## Cell division cycle protein 27 homolog (CDC27), Gallus gallus

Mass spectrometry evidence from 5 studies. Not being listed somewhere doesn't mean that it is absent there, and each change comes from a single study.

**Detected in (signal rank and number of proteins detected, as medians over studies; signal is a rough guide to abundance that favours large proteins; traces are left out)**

- bursa of Fabricius (Gallus gallus with Reticuloendotheliosis virus)	no. 1700 of 5600 (1 study)
- DT40 cells	no. 3100 of 5100 (2 studies, 2700 to 3400)
- midbrain	no. 3900 of 5800 (1 study)
- chondrogenic micromass culture	no. 4000 of 5900 (1 study)

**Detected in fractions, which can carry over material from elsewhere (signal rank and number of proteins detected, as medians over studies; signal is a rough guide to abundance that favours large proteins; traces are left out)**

- DT40 cells, chromatin	no. 940 of 4200 (1 study)

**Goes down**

- day 6 vs day 1 of chondrogenic culture, in chondrogenic micromass cultures from chicken embryonic limb bud chondroprogenitor cells: 2.4x (n=3)